== HexCer 33:1;O2 ==

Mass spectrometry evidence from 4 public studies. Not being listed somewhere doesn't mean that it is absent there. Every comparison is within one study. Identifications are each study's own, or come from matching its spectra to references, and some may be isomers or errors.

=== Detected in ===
MIA PaCa-2 cells (Homo sapiens) — 1 study
frontal cortex (Homo sapiens) — 1 study
RCC4 cells (Homo sapiens) — 1 study
C2C12 cells (Mus musculus) — 1 study

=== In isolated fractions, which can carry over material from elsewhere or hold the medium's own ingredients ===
frontal cortex, extracellular vesicles (Homo sapiens) — 1 study